Gnb1l protein (gnb1b) in Danio rerio [Q803H5]

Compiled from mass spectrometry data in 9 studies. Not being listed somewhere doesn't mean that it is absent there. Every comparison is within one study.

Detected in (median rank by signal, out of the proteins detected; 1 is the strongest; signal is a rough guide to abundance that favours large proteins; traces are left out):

  eye; no. 50 of 1700 (2 studies, 43 to 57)
  PAC2 cells; no. 480 of 6400 (1 study)
  endothelial cells; no. 310 of 2000 (1 study)
  embryo; no. 290 of 1500 (1 study)
  tectum and habenula; no. 200 of 720 (1 study)
  medulla oblongata; no. 200 of 580 (1 study)
  telencephalon; no. 240 of 700 (1 study)
  larval trunk; no. 850 of 5700 (1 study)
  heart; no. 580 of 1200 (1 study)

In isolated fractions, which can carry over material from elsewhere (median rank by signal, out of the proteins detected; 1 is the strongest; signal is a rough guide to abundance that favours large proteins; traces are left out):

  brain, myelin; no. 84 of 480 (1 study)